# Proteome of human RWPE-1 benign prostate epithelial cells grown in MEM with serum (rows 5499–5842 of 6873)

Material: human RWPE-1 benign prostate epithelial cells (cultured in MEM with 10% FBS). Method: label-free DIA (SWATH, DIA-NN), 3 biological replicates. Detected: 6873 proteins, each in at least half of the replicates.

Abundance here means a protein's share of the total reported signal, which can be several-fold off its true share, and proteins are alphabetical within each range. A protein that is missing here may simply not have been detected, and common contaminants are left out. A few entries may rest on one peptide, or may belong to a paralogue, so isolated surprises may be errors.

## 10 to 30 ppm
  Adenosine deaminase (ADA) [P00813]
  AF4/FMR2 family member 4 (AFF4) [Q9UHB7]
  AFG1-like ATPase (AFG1L) [Q8WV93]
  RNA demethylase ALKBH5 (ALKBH5) [Q6P6C2]
  AP-1 complex subunit gamma-like 2 (AP1G2) [O75843]
  AP-1 complex subunit sigma-3 (AP1S3) [Q96PC3]
  AP-4 complex subunit epsilon-1 (AP4E1) [Q9UPM8]
  Rho GTPase-activating protein 12 (ARHGAP12) [Q8IWW6]
  Rho guanine nucleotide exchange factor 28 (ARHGEF28) [Q8N1W1]
  Serine-protein kinase ATM (ATM) [Q13315]
  Probable phospholipid-transporting ATPase IIA (ATP9A) [O75110]
  Beta-1,4-galactosyltransferase 7 (B4GALT7) [Q9UBV7]
  Bromodomain adjacent to zinc finger domain protein 2A (BAZ2A) [Q9UIF9]
  Biogenesis of lysosome-related organelles complex 1 subunit 4 (BLOC1S4) [Q9NUP1]
  BCL2/adenovirus E1B 19 kDa protein-interacting protein 3 (BNIP3) [Q12983]
  BLOC-1-related complex subunit 7 (BORCS7) [Q96B45]
  Bisphosphoglycerate mutase (BPGM) [P07738]
  Splicing factor C9orf78 (C9orf78) [Q9NZ63]
  Calcium-binding and coiled-coil domain-containing protein 2 (CALCOCO2) [Q13137]
  Guided entry of tail-anchored proteins factor CAMLG (CAMLG) [P49069]
  Adenylyl cyclase-associated protein 2 (CAP2) [P40123]
  Cytosolic arginine sensor for mTORC1 subunit 2 (CASTOR2) [A6NHX0]
  Zinc finger protein castor homolog 1 (CASZ1) [Q86V15]
  E3 ubiquitin-protein ligase CBL-B (CBLB) [Q13191]
  Coiled-coil domain-containing protein 97 (CCDC97) [Q96F63]
  Cell division cycle protein 20 homolog (CDC20) [Q12834]
  Cyclin-dependent kinase 11A (CDK11A) [Q9UQ88]
  Centrosomal protein of 170 kDa protein B (CEP170B) [Q9Y4F5]
  Centrosomal protein of 192 kDa (CEP192) [Q8TEP8]
  Centrosomal protein 43 (CEP43) [O95684]
  Cingulin (CGN) [Q9P2M7]
  Glutathione-specific gamma-glutamylcyclotransferase 2 (CHAC2) [Q8WUX2]
  Mitochondrial intermembrane space import and assembly protein 40 (CHCHD4) [Q8N4Q1]
  Serine/threonine-protein kinase Chk2 (CHEK2) [O96017]
  Protein capicua homolog (CIC) [Q96RK0]
  Dual specificity protein kinase CLK3 (CLK3) [P49761]
  Battenin (CLN3) [Q13286]
  Protein canopy homolog 4 (CNPY4) [Q8N129]
  Carbamoyl-phosphate synthase [ammonia], mitochondrial (CPS1) [P31327]
  Cystathionine gamma-lyase (CTH) [P32929]
  Alpha-catulin (CTNNAL1) [Q9UBT7]
  Cytoplasmic tRNA 2-thiolation protein 1 (CTU1) [Q7Z7A3]
  Cytoplasmic tRNA 2-thiolation protein 2 (CTU2) [Q2VPK5]
  CXXC-type zinc finger protein 1 (CXXC1) [Q9P0U4]
  DCN1-like protein 4 (DCUN1D4) [Q92564]
  Dehydrogenase/reductase SDR family member 13 (DHRS13) [Q6UX07]
  Dickkopf-related protein 1 (DKK1/DKK2) [O94907]
  DnaJ homolog subfamily C member 21 (DNAJC21) [Q5F1R6]
  Dedicator of cytokinesis protein 9 (DOCK9) [Q9BZ29]
  Dual specificity protein phosphatase 14 (DUSP14) [O95147]
  ER degradation-enhancing alpha-mannosidase-like protein 3 (EDEM3) [Q9BZQ6]
  Elongin-A (ELOA) [Q14241]
  Ephrin type-B receptor 4 (EPHB4) [P54760]
  DNA repair endonuclease XPF (ERCC4) [Q92889]
  3'-5' exoribonuclease 1 (ERI1) [Q8IV48]
  FAST kinase domain-containing protein 1, mitochondrial (FASTKD1) [Q53R41]
  F-box/LRR-repeat protein 8 (FBXL8) [Q96CD0]
  F-box only protein 21 (FBXO21) [O94952]
  F-box only protein 42 (FBXO42) [Q6P3S6]
  Fibronectin type III domain-containing protein 3B (FNDC3B) [Q53EP0]
  FERM domain-containing protein 8 (FRMD8) [Q9BZ67]
  ADP-ribosylation factor-binding protein GGA2 (GGA2) [Q9UJY4]
  Guanine nucleotide-binding protein G(I)/G(S)/G(O) subunit gamma-5 (GNG5) [P63218]
  N-acetylglucosamine-1-phosphotransferase subunit gamma (GNPTG) [Q9UJJ9]
  Alanine aminotransferase 2 (GPT2) [Q8TD30]
  Methyltransferase HEMK2 (HEMK2) [Q9Y5N5]
  Heme oxygenase 1 (HMOX1) [P09601]
  Putative heat shock protein HSP 90-alpha A4 (HSP90AA4P) [Q58FG1]
  Basement membrane-specific heparan sulfate proteoglycan core protein (HSPG2) [P98160]
  Interferon-induced protein 44 (IFI44) [Q8TCB0]
  Inhibitor of nuclear factor kappa-B kinase subunit beta (IKBKB) [O14920]
  INO80 complex subunit C (INO80C) [Q6PI98]
  Phosphatidylinositide phosphatase SAC2 (INPP5F) [Q9Y2H2]
  IQ motif and SEC7 domain-containing protein 1 (IQSEC1) [Q6DN90]
  KN motif and ankyrin repeat domain-containing protein 1 (KANK1) [Q14678]
  Histone acetyltransferase KAT8 (KAT8) [Q9H7Z6]
  Katanin p80 WD40 repeat-containing subunit B1 (KATNB1) [Q9BVA0]
  BTB/POZ domain-containing protein KCTD9 (KCTD9) [Q7L273]
  KH homology domain-containing protein 4 (KHDC4) [Q7Z7F0]
  Kinesin-like protein KIF13B (KIF13B) [Q9NQT8]
  Kinesin-like protein KIF18B (KIF18B) [Q86Y91]
  Chromosome-associated kinesin KIF4A (KIF4A) [O95239]
  Small kinetochore-associated protein (KNSTRN) [Q9Y448]
  Lethal(3)malignant brain tumor-like protein 2 (L3MBTL2) [Q969R5]
  Leukocyte receptor cluster member 8 (LENG8) [Q96PV6]
  Leukocyte receptor cluster member 9 (LENG9) [Q96B70]
  Protein lin-54 homolog (LIN54) [Q6MZP7]
  Lysophospholipid acyltransferase LPCAT4 (LPCAT4) [Q643R3]
  Volume-regulated anion channel subunit LRRC8D (LRRC8D) [Q7L1W4]
  Protein mab-21-like 4 (MAB21L4) [Q08AI8]
  Mitogen-activated protein kinase 8 (MAPK8) [P45983]
  MAP kinase-activated protein kinase 3 (MAPKAPK3) [Q16644]
  Myc-associated zinc finger protein (MAZ) [P56270]
  Membrane-bound glycerophospholipid O-acyltransferase 2 (MBOAT2) [Q6ZWT7]
  Calcium uniporter regulatory subunit MCUb, mitochondrial (MCUB) [Q9NWR8]
  Mediator of RNA polymerase II transcription subunit 8 (MED8) [Q96G25]
  RNA-binding E3 ubiquitin-protein ligase MEX3C (MEX3C) [Q5U5Q3]
  Protein MIS12 homolog (MIS12) [Q9H081]
  Target of rapamycin complex subunit LST8 (MLST8) [Q9BVC4]
  M-phase phosphoprotein 8 (MPHOSPH8) [Q99549]
  MAGUK p55 subfamily member 7 (MPP7) [Q5T2T1]
  NADH-ubiquinone oxidoreductase chain 5 (MT-ND5) [P03915]
  Myotubularin-related protein 9 (MTMR9) [Q96QG7]
  N-acylethanolamine-hydrolyzing acid amidase (NAAA) [Q02083]
  Nuclear distribution protein nudE-like 1 (NDEL1) [Q9GZM8]
  Nischarin (NISCH) [Q9Y2I1]
  BOS complex subunit NOMO3 (NOMO3/NOMO2) [P69849]
  NOP protein chaperone 1 (NOPCHAP1) [Q8N5I9]
  Nuclear receptor subfamily 2 group C member 2 (NR2C2) [P49116]
  NudC domain-containing protein 3 (NUDCD3) [Q8IVD9]
  Nucleolar and spindle-associated protein 1 (NUSAP1) [Q9BXS6]
  2-oxoglutarate and iron-dependent oxygenase domain-containing protein 3 (OGFOD3) [Q6PK18]
  Oxysterol-binding protein-related protein 10 (OSBPL10) [Q9BXB5]
  OTU domain-containing protein 5 (OTUD5) [Q96G74]
  PAN2-PAN3 deadenylation complex catalytic subunit PAN2 (PAN2) [Q504Q3]
  Pannexin-1 (PANX1) [Q96RD7]
  Pre-mRNA cleavage complex 2 protein Pcf11 (PCF11) [O94913]
  Programmed cell death protein 2 (PDCD2) [Q16342]
  PiggyBac transposable element-derived protein 3 (PGBD3) [Q8N328]
  GPI alpha-1,4-mannosyltransferase I, stabilizing subunit (PIGX) [Q8TBF5]
  1-phosphatidylinositol 3-phosphate 5-kinase (PIKFYVE) [Q9Y2I7]
  Pleckstrin homology domain-containing family A member 7 (PLEKHA7) [Q6IQ23]
  Protein O-glucosyltransferase 2 (POGLUT2) [Q6UW63]
  DNA polymerase epsilon catalytic subunit A (POLE) [Q07864]
  Nuclear envelope pore membrane protein POM 121 (POM121) [Q96HA1]
  Proteasome activator complex subunit 4 (PSME4) [Q14997]
  Protein-tyrosine kinase 2-beta (PTK2B) [Q14289]
  tRNA pseudouridine(38/39) synthase (PUS3) [Q9BZE2]
  Ras-related protein Rab-2B (RAB2B) [Q8WUD1]
  Ras-related protein Rab-4B (RAB4B) [P61018]
  Cell cycle checkpoint protein RAD1 (RAD1) [O60671]
  E3 ubiquitin-protein ligase RAD18 (RAD18) [Q9NS91]
  RB1-inducible coiled-coil protein 1 (RB1CC1) [Q8TDY2]
  RNA-binding protein 45 (RBM45) [Q8IUH3]
  Retinol dehydrogenase 10 (RDH10) [Q8IZV5]
  DNA-binding protein RFX5 (RFX5) [P48382]
  E3 ubiquitin-protein ligase RNF103 (RNF103) [O00237]
  E3 ubiquitin-protein ligase RNF123 (RNF123) [Q5XPI4]
  E3 ubiquitin-protein ligase RNF14 (RNF14) [Q9UBS8]
  Ribosomal protein S6 kinase alpha-4 (RPS6KA4) [O75676]
  Lysine-specific demethylase RSBN1L (RSBN1L) [Q6PCB5]
  Sacsin (SACS) [Q9NZJ4]
  Syndecan-1 (SDC1) [P18827]
  Secreted and transmembrane protein 1 (SECTM1) [Q8WVN6]
  SH3 domain-containing YSC84-like protein 1 (SH3YL1) [Q96HL8]
  Monocarboxylate transporter 8 (SLC16A2) [P36021]
  Equilibrative nucleoside transporter 3 (SLC29A3) [Q9BZD2]
  Zinc transporter ZIP11 (SLC39A11) [Q8N1S5]
  Anion exchange protein 2 (SLC4A2) [P04920]
  SWI/SNF-related matrix-associated actin-dependent regulator of chromatin subfamily A-like protein 1 (SMARCAL1) [Q9NZC9]
  Structural maintenance of chromosomes protein 6 (SMC6) [Q96SB8]
  Sorting nexin-15 (SNX15) [Q9NRS6]
  Sorting nexin-18 (SNX18) [Q96RF0]
  Cytospin-A (SPECC1L) [Q69YQ0]
  Sphingosine kinase 1 (SPHK1) [Q9NYA1]
  Protein spire homolog 1 (SPIRE1) [Q08AE8]
  SLIT-ROBO Rho GTPase-activating protein 1 (SRGAP1) [Q7Z6B7]
  CMP-N-acetylneuraminate-beta-galactosamide-alpha-2,3-sialyltransferase 4 (ST3GAL4) [Q11206]
  Syntaxin-3 (STX3) [Q13277]
  STAGA complex 65 subunit gamma (SUPT7L) [O94864]
  Transcriptional adapter 1 (TADA1) [Q96BN2]
  TAF5-like RNA polymerase II p300/CBP-associated factor-associated factor 65 kDa subunit 5L (TAF5L) [O75529]
  tRNA (guanosine(18)-2'-O)-methyltransferase TARBP1 (TARBP1) [Q13395]
  TRPM8 channel-associated factor 2 (TCAF2) [A6NFQ2]
  Transcriptional enhancer factor TEF-5 (TEAD3) [Q99594]
  Transducin-like enhancer protein 1 (TLE1) [Q04724]
  Transmembrane protein 115 (TMEM115) [Q12893]
  Transmembrane protein 230 (TMEM230) [Q96A57]
  Mechanosensitive cation channel TMEM63A (TMEM63A) [O94886]
  Proton-transporting V-type ATPase complex assembly regulator TMEM9 (TMEM9) [Q9P0T7]
  Non-receptor tyrosine-protein kinase TNK1 (TNK1) [Q13470]
  Trinucleotide repeat-containing gene 6B protein (TNRC6B) [Q9UPQ9]
  Two pore channel protein 1 (TPCN1) [Q9ULQ1]
  Trafficking protein particle complex subunit 10 (TRAPPC10) [P48553]
  Trafficking protein particle complex subunit 11 (TRAPPC11) [Q7Z392]
  Trafficking protein particle complex subunit 2 (TRAPPC2/TRAPPC2B) [P0DI81]
  Transcription intermediary factor 1-alpha (TRIM24) [O15164]
  Short transient receptor potential channel 4-associated protein (TRPC4AP) [Q8TEL6]
  tRNA-splicing endonuclease subunit Sen15 (TSEN15) [Q8WW01]
  Testis-specific Y-encoded-like protein 5 (TSPYL5) [Q86VY4]
  Tetratricopeptide repeat protein 17 (TTC17) [Q96AE7]
  Non-receptor tyrosine-protein kinase TYK2 (TYK2) [P29597]
  Ceramide glucosyltransferase (UGCG) [Q16739]
  E3 ubiquitin-protein ligase UHRF2 (UHRF2) [Q96PU4]
  RING finger protein unkempt homolog (UNK) [Q9C0B0]
  Uridine phosphorylase 1 (UPP1) [Q16831]
  Ubiquitin carboxyl-terminal hydrolase 28 (USP28) [Q96RU2]
  Ubiquitin carboxyl-terminal hydrolase 43 (USP43) [Q70EL4]
  Vacuolar ATPase assembly protein VMA12 (VMA12) [Q8N511]
  NEDD4-like E3 ubiquitin-protein ligase WWP2 (WWP2) [O00308]
  Y-box-binding protein 2 (YBX2) [Q9Y2T7]
  Zinc finger and BTB domain-containing protein 7A (ZBTB7A) [O95365]
  Protein archease (ZBTB8OS) [Q8IWT0]
  rRNA N(6)-adenosine-methyltransferase ZCCHC4 (ZCCHC4) [Q9H5U6]
  mRNA decay activator protein ZFP36L1 (ZFP36L1) [Q07352]

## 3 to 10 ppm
  ATP-binding cassette sub-family C member 3 (ABCC3) [O15438]
  Abl interactor 2 (ABI2) [Q9NYB9]
  Aldo-keto reductase family 1 member C2 (AKR1C2) [P52895]
  Anaphase-promoting complex subunit 10 (ANAPC10) [Q9UM13]
  Ankyrin repeat domain-containing protein 50 (ANKRD50) [Q9ULJ7]
  Anthrax toxin receptor 2 (ANTXR2) [P58335]
  Rho GTPase-activating protein 18 (ARHGAP18) [Q8N392]
  Galactosylgalactosylxylosylprotein 3-beta-glucuronosyltransferase 3 (B3GAT3) [O94766]
  Bridging integrator 3 (BIN3) [Q9NQY0]
  Biogenesis of lysosome-related organelles complex 1 subunit 5 (BLOC1S5) [Q8TDH9]
  Coiled-coil domain-containing protein 127 (CCDC127) [Q96BQ5]
  Protein Daple (CCDC88C) [Q9P219]
  Cadherin-13 (CDH13) [P55290]
  Cyclin-dependent kinase 13 (CDK13) [Q14004]
  Cyclin-dependent kinase 18 (CDK18) [Q07002]
  Cilia- and flagella-associated protein 36 (CFAP36) [Q96G28]
  Small ribosomal subunit protein mS37 (CHCHD1) [Q96BP2]
  Serine/threonine-protein kinase Chk1 (CHEK1) [O14757]
  Chondroitin sulfate synthase 2 (CHPF) [Q8IZ52]
  Chondroitin sulfate glucuronyltransferase (CHPF2) [Q9P2E5]
  Nuclear envelope phosphatase-regulatory subunit 1 (CNEP1R1) [Q8N9A8]
  Death domain-containing protein CRADD (CRADD) [P78560]
  DENN domain-containing protein 3 (DENND3) [A2RUS2]
  Desumoylating isopeptidase 1 (DESI1) [Q6ICB0]
  Diacylglycerol kinase eta (DGKH) [Q86XP1]
  Endoribonuclease Dicer (DICER1) [Q9UPY3]
  Dymeclin (DYM) [Q7RTS9]
  Ephrin-A1 (EFNA1) [P20827]
  Egl nine homolog 1 (EGLN1) [Q9GZT9]
  Ephrin type-A receptor 4 (EPHA4) [P54764]
  Protein C-ets-1 (ETS1) [P14921]
  Serine protease FAM111A (FAM111A) [Q96PZ2]
  Constitutive coactivator of PPAR-gamma-like protein 2 (FAM120C) [Q9NX05]
  FAST kinase domain-containing protein 3, mitochondrial (FASTKD3) [Q14CZ7]
  F-box only protein 28 (FBXO28) [Q9NVF7]
  FHF complex subunit HOOK-interacting protein 1B (FHIP1B) [Q8N612]
  FH1/FH2 domain-containing protein 1 (FHOD1) [Q9Y613]
  FK506-binding protein-like (FKBPL) [Q9UIM3]
  Filamin-C (FLNC) [Q14315]
  Choline/ethanolamine transporter FLVCR1 (FLVCR1) [Q9Y5Y0]
  Forkhead box protein J3 (FOXJ3) [Q9UPW0]
  Polypeptide N-acetylgalactosaminyltransferase 6 (GALNT6) [Q8NCL4]
  Ganglioside-induced differentiation-associated protein 1 (GDAP1) [Q8TB36]
  Glypican-1 (GPC1) [P35052]
  Genetic suppressor element 1 (GSE1) [Q14687]
  GTP-binding protein 2 (GTPBP2) [Q9BX10]
  Putative GTP-binding protein 6 (GTPBP6) [O43824]
  Glucoside xylosyltransferase 1 (GXYLT1) [Q4G148]
  HEAT repeat-containing protein 3 (HEATR3) [Q7Z4Q2]
  E3 ubiquitin-protein ligase HERC2 (HERC2) [O95714]
  Huntingtin-interacting protein K (HYPK) [Q9NX55]
  Interferon-related developmental regulator 2 (IFRD2) [Q12894]
  Interleukin-1 receptor accessory protein (IL1RAP) [Q9NPH3]
  Innate immunity activator protein (INAVA) [Q3KP66]
  Interferon regulatory factor 2-binding protein 1 (IRF2BP1) [Q8IU81]
  Interferon-stimulated gene 20 kDa protein (ISG20) [Q96AZ6]
  Interferon-stimulated 20 kDa exonuclease-like 2 (ISG20L2) [Q9H9L3]
  Integrin alpha-1 (ITGA1) [P56199]
  Lysine-specific histone demethylase 2 (KDM1B) [Q8NB78]
  Dyslexia-associated protein KIAA0319-like protein (KIAA0319L) [Q8IZA0]
  Uncharacterized protein KIAA1671 (KIAA1671) [Q9BY89]
  Kelch-like protein 9 (KLHL9) [Q9P2J3]
  Lysine-rich nucleolar protein 1 (KNOP1) [Q1ED39]
  Trans-3-hydroxy-L-proline dehydratase (L3HYPDH) [Q96EM0]
  Lipid droplet assembly factor 1 (LDAF1) [Q96B96]
  Phosphatidate phosphatase LPIN3 (LPIN3) [Q9BQK8]
  Volume-regulated anion channel subunit LRRC8C (LRRC8C) [Q8TDW0]
  Tyrosine-protein kinase Lyn (LYN) [P07948]
  Microtubule-associated protein 1 light chain 3 alpha (MAP1LC3A) [Q9H492]
  Mitogen-activated protein kinase kinase kinase 4 (MAP3K4) [Q9Y6R4]
  Mitogen-activated protein kinase kinase kinase 7 (MAP3K7) [O43318]
  Myocyte-specific enhancer factor 2D (MEF2D) [Q14814]
  Molybdenum cofactor sulfurase (MOCOS) [Q96EN8]
  Mitochondrial inner membrane protein Mpv17 (MPV17) [P39210]
  Transcription termination factor 3, mitochondrial (MTERF3) [Q96E29]
  Methionyl-tRNA formyltransferase, mitochondrial (MTFMT) [Q96DP5]
  Mucin-5B (MUC5B) [Q9HC84]
  N-alpha-acetyltransferase 38, NatC auxiliary subunit (NAA38) [Q9BRA0]
  Nuclear distribution protein nudE homolog 1 (NDE1) [Q9NXR1]
  Nuclear factor related to kappa-B-binding protein (NFRKB) [Q6P4R8]
  NF-X1-type zinc finger protein NFXL1 (NFXL1) [Q6ZNB6]
  Nuclear transcription factor Y subunit alpha (NFYA) [P23511]
  Nucleoside diphosphate kinase 6 (NME6) [O75414]
  Nucleolar protein 3 (NOL3) [O60936]
  Oxysterol-binding protein-related protein 1 (OSBPL1A) [Q9BXW6]
  Oxidation resistance protein 1 (OXR1) [Q8N573]
  Serine/threonine-protein kinase PAK 1 (PAK1) [Q13153]
  3',5'-cyclic-AMP phosphodiesterase 4D (PDE4D) [Q08499]
  All trans-polyprenyl-diphosphate synthase PDSS2 (PDSS2) [Q86YH6]
  Peroxisomal biogenesis factor 19 (PEX19) [P40855]
  PHD finger protein 14 (PHF14) [O94880]
  Elafin (PI3) [P19957]
  GPI ethanolamine phosphate transferase 2, catalytic subunit (PIGG) [Q5H8A4]
  Phosphatidylinositol 4,5-bisphosphate 3-kinase catalytic subunit alpha isoform (PIK3CA) [P42336]
  Mismatch repair endonuclease PMS2 (PMS2) [P54278]
  Protein O-linked-mannose beta-1,4-N-acetylglucosaminyltransferase 2 (POMGNT2) [Q8NAT1]
  Receptor-type tyrosine-protein phosphatase epsilon (PTPRE) [P23469]
  Ras-related protein Rab-6D (RAB6D/RAB6C) [Q53S08]
  Rab-like protein 2A (RABL2A/RABL2B) [Q9UBK7]
  Retinoic acid-induced protein 1 (RAI1) [Q7Z5J4]
  Retinoblastoma-associated protein (RB1) [P06400]
  RNA-binding protein 6 (RBM6) [P78332]
  Reticulophagy regulator 2 (RETREG2) [Q8NC44]
  E3 ubiquitin-protein ligase RNF31 (RNF31) [Q96EP0]
  Probable ribosome biogenesis protein RLP24 (RSL24D1) [Q9UHA3]
  Histone deacetylase complex subunit SAP30L (SAP30L) [Q9HAJ7]
  Myotubularin-related protein 5 (SBF1) [O95248]
  Secernin-2 (SCRN2) [Q96FV2]
  Protein adenylyltransferase SelO, mitochondrial (SELENOO) [Q9BVL4]
  Vesicle transport protein SFT2B (SFT2D2) [O95562]
  Shiftless antiviral inhibitor of ribosomal frameshifting protein (SHFL) [Q9NUL5]
  Histone RNA hairpin-binding protein (SLBP) [Q14493]
  Solute carrier family 25 member 44 (SLC25A44) [Q96H78]
  Mitochondrial nicotinamide adenine dinucleotide transporter SLC25A52 (SLC25A52) [Q3SY17]
  Solute carrier family 35 member B1 (SLC35B1) [P78383]
  Nucleotide sugar transporter SLC35D1 (SLC35D1) [Q9NTN3]
  SWI/SNF-related matrix-associated actin-dependent regulator of chromatin subfamily A containing DEAD/H box 1 (SMARCAD1) [Q9H4L7]
  Sortilin (SORT1) [Q99523]
  Kinetochore protein Spc25 (SPC25) [Q9HBM1]
  Spatacsin (SPG11) [Q96JI7]
  Suppressor of tumorigenicity 7 protein (ST7) [Q9NRC1]
  Stimulator of interferon genes protein (STING1) [Q86WV6]
  Steryl-sulfatase (STS) [P08842]
  SUN domain-containing ossification factor (SUCO) [Q9UBS9]
  Sulfotransferase 1A3 (SULT1A3/SULT1A4) [P0DMM9]
  Synaptojanin-1 (SYNJ1) [O43426]
  Transcription initiation factor TFIID subunit 1 (TAF1) [P21675]
  Transmembrane anterior posterior transformation protein 1 homolog (TAPT1) [Q6NXT6]
  Tectonic-3 (TCTN3) [Q6NUS6]
  Mitochondrial import inner membrane translocase subunit Tim8 B (TIMM8B) [Q9Y5J9]
  Serine/threonine-protein kinase tousled-like 1 (TLK1) [Q9UKI8]
  Transmembrane emp24 domain-containing protein 3 (TMED3) [Q9Y3Q3]
  Trimethyllysine dioxygenase, mitochondrial (TMLHE) [Q9NVH6]
  Tumor necrosis factor receptor superfamily member 10B (TNFRSF10B) [O14763]
  Tonsoku-like protein (TONSL) [Q96HA7]
  Trafficking protein particle complex subunit 8 (TRAPPC8) [Q9Y2L5]
  tRNA dimethylallyltransferase (TRIT1) [Q9H3H1]
  tRNA selenocysteine 1-associated protein 1 (TRNAU1AP) [Q9NX07]
  Hamartin (TSC1) [Q92574]
  TSC22 domain family protein 4 (TSC22D4) [Q9Y3Q8]
  Tumor suppressor candidate 2 (TUSC2) [O75896]
  Ubiquinol-cytochrome c reductase complex assembly factor 5 (UQCC5) [Q8WVI0]
  Cytochrome b-c1 complex subunit 6-like, mitochondrial (UQCRHL) [A0A096LP55]
  Ubiquitin carboxyl-terminal hydrolase 27 (USP27X/USP22) [A6NNY8]
  Actin-binding protein WASF1 (WASF1) [Q92558]
  Zinc finger and BTB domain-containing protein 10 (ZBTB10) [Q96DT7]
  Zinc finger CCCH domain-containing protein 7B (ZC3H7B) [Q9UGR2]
  AN1-type zinc finger protein 5 (ZFAND5) [O76080]
  Zinc finger protein 143 (ZNF143) [P52747]